## Dpm1 (Dolichol-phosphate mannosyltransferase subunit 1), Rattus norvegicus [D4A8N1]

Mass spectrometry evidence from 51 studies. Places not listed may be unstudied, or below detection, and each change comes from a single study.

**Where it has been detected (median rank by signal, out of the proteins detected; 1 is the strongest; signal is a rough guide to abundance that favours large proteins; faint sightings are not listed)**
• R28 cells | no. 770 of 4200 (1 study)
• prostate | no. 770 of 3900 (1 study)
• PC12 cells | no. 860 of 3600 (1 study)
• atrial cardiomyocytes | no. 960 of 4400 (1 study)
• submandibular gland | no. 1000 of 4700 (1 study)
• NR8383 cells | no. 1300 of 6000 (1 study)
• kidney tubules | no. 1300 of 5900 (1 study)
• INS-1E cells | no. 1300 of 6300 (2 studies, 1300 to 1400)
• oligodendrocyte precursor cells | no. 1100 of 3400 (1 study)
• heart primordium | no. 1800 of 7200 (1 study)
• cultured neuronal cells | no. 1800 of 6300 (1 study)
• trigeminal ganglion | no. 1600 of 4800 (1 study)
• RCS cells | no. 1400 of 3400 (1 study)
• primitive heart tube | no. 2000 of 7100 (1 study)
• glomerulus | no. 1900 of 6200 (1 study)
• kidney | no. 2100 of 7600 (2 studies, 1700 to 2500)
• ovary | no. 1300 of 2400 (1 study)
• Sertoli cells | no. 1800 of 4400 (1 study)
• bone marrow mesenchymal stromal cells | no. 2400 of 7300 (1 study)
• liver | no. 1800 of 3900 (6 studies, 1300 to 2200)
• hippocampus | no. 2700 of 8000 (3 studies, 2100 to 3000)
• cardiac fibroblasts | no. 1600 of 2800 (1 study)
• cerebral cortex | no. 2000 of 3900 (1 study)
• cortical neurons | no. 2200 of 4700 (1 study)
• frontal cortex | no. 2400 of 5800 (2 studies, 2200 to 2700)
• cardiomyocytes | no. 2200 of 4200 (2 studies, 1700 to 2700)
• INS-1 cells | no. 2400 of 5000 (1 study)
• spermatocytes | no. 2500 of 4300 (1 study)
• heart left ventricle | no. 2200 of 3300 (1 study)
• astrocytes | no. 2400 of 3700 (1 study)
• neurointermediate lobe of pituitary | no. 3500 of 7400 (2 studies, 2500 to 4400)
• medial amygdala | no. 2800 of 4500 (1 study)
• spermatids | no. 2800 of 4200 (1 study)
• heart | no. 3300 of 5500 (4 studies, 2100 to 3700)
• cerebellum molecular layer | no. 3300 of 5100 (1 study)
• cerebellar white matter | no. 3200 of 4900 (1 study)
• spinal cord | no. 3800 of 6700 (2 studies, 3100 to 4600)

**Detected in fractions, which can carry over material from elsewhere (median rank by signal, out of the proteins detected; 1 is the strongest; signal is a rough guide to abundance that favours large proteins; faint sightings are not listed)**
• INS-1E cells, membranes | no. 550 of 9300 (1 study)
• liver, microsomes | no. 910 of 5400 (1 study)
• L6 myoblasts, membranes | no. 1300 of 6200 (1 study)
• brain, synaptic vesicles | no. 920 of 3200 (1 study)
• INS-1E cells, nucleus | no. 2100 of 9300 (1 study)
• frontal cortex, synaptosomes | no. 1800 of 6700 (1 study)

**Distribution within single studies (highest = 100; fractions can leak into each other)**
• fractions of INS-1E cells: membranes 100, whole 37, nucleus 22

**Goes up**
• angiotumoroid (tumor cells plus microvascular fragments) vs microvascular fragment spheroid, in angiotumoroids of primary rat breast tumor cells co-cultured with adipose-derived microvascular fragments in low-attachment culture vs spheroids of rat adipose-derived microvascular fragments grown in low-attachment culture: 1.7× (n=4)

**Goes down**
• 3 days of differentiation vs undifferentiated myoblasts, in membrane-enriched fraction of rat L6 myoblast cell line differentiated into myotubes: 1.8× (n=3)
• 7-day myotubes vs undifferentiated myoblasts, in membrane-enriched fraction of rat L6 myoblast cell line differentiated into myotubes: 2.2× (n=3)

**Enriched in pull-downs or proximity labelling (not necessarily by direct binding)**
• Tent5a wild-type pull-down vs uninduced control pull-down, in anti-HA pull-downs from rat INS-1E cells: quantified only in Tent5a WT (n=4)
• catalytically inactive Tent5a M1 pull-down vs uninduced control pull-down, in anti-HA pull-downs from rat INS-1E cells: quantified only in Tent5a M1 (n=4)
• PDE2A2-mCherry pull-down vs mCherry alone, in RFP-Trap pull-downs from neonatal rat ventricular myocytes: 3.8× (n=3)

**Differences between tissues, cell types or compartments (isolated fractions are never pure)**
• membrane fraction vs total lysate, in Rattus norvegicus INS-1E cells: 2.2× higher (n=3)
• nucleus vs total lysate, in Rattus norvegicus INS-1E cells: 1.7× lower (n=3)
• tubules vs glomeruli, after ex vivo perifusion, in Rattus norvegicus: 2.1× higher (n=3)